Title: Neurospora crassa Proteasome regulatory particle (rpn-7) [Q7RZ97]

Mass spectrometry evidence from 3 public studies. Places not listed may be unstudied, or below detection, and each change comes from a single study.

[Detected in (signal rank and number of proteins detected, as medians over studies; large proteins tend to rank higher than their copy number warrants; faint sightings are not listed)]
* mycelium: no. 520 of 3600 (1 study)
* conidia: no. 580 of 3600 (1 study)
* cultured cells: no. 590 of 3200 (2 studies, 520 to 650)